**CAR 20:2**

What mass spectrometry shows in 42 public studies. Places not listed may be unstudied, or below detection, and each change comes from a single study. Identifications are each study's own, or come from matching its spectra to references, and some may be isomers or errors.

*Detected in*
- liver (Mus musculus): 6 studies
- blood serum (Homo sapiens): 5 studies
- blood plasma (Homo sapiens): 4 studies
- blood plasma (Mus musculus): 3 studies
- blood (Homo sapiens): 2 studies
- left ventricle (Homo sapiens): 2 studies
- ear skin (Mus musculus): 2 studies
- skeletal muscle (Mus musculus): 2 studies
- blood serum (Mus musculus): 2 studies
- liver (Rattus norvegicus): 2 studies
- glioma neurospheres (Homo sapiens): 1 study
- GSC 8-11 cells (Homo sapiens): 1 study
- adrenal gland (Mus musculus): 1 study
- eye (Mus musculus): 1 study
- kidney (Mus musculus): 1 study
- small intestine (Mus musculus): 1 study
- testis (Mus musculus): 1 study
- brain (Mus musculus): 1 study
- bone marrow (Mus musculus): 1 study
- CD8 T cells (Mus musculus): 1 study
- soleus muscle (Mus musculus): 1 study
- quadriceps muscle (Mus musculus): 1 study
- epididymal adipose tissue (Mus musculus): 1 study
- cerebral cortex (Mus musculus): 1 study
- retina (Mus musculus): 1 study
- intestinal epithelial cells (Mus musculus): 1 study
- inguinal adipose tissue (Mus musculus): 1 study
- perigonadal adipose tissue (Mus musculus): 1 study
- lung (Mus musculus): 1 study
- heart (Mus musculus): 1 study
- liver tumor (Mus musculus): 1 study
- bone marrow-derived macrophages (Mus musculus): 1 study
- intestine (Rattus norvegicus): 1 study
- hippocampus (Rattus norvegicus): 1 study
- blood serum (Rattus norvegicus): 1 study
- blood plasma (Rattus norvegicus): 1 study
- heart (Rattus norvegicus): 1 study
- kidney (Rattus norvegicus): 1 study
- lung (Rattus norvegicus): 1 study

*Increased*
- ear skin of mice at 10 weeks of age; Spade vs wild type at 10 weeks: 3× (n=3)
- eye of 8-10 week old male C57BL/6J mice; Fads2 knockout vs wild type: 2.1× (n=3)
- intestinal epithelial cells from the proximal small intestine of adult Dars2 fl/fl mice; Dars2 knockout vs control, both Dars2 fl/fl mice given tamoxifen: 18× (n=8)
- intestine of rats after sham surgery; glycerol trioleate gavage vs water gavage, both after sham surgery: 1.7× (n=8)
- liver of 8-10 week old male C57BL/6J mice; Fads2 knockout vs wild type: 6.2× (n=3)
- liver of male obese-prone CD Sprague Dawley rats fed a high-fat/high-sucrose diet; GalNAc-siChREBP vs GalNAc-siCtrl: 3.2× (n=4)
- soleus muscle of mice; treated diabetic vs untreated diabetic: 2.9× (n=5)
- testis of 8-10 week old male C57BL/6J mice; Fads2 knockout vs wild type: 3.9× (n=3)

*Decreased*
- blood plasma of LDLR-/- mice fed a high-fat high-sucrose diet; caloric restriction vs no restriction: 1.7× (n=5)
- serum of children; Plasmodium falciparum malaria vs before infection: 1.7× (n=99)
- human GSC 8-11 glioblastoma stem-like cells; ACADM knockdown (shACADM4) vs scrambled shRNA: 3.6× (n=4, technical repeats)
- human GSC 8-11 glioma stem cells; ACADM shRNA knockdown vs scrambled shRNA: 2.7× (n=4, technical repeats)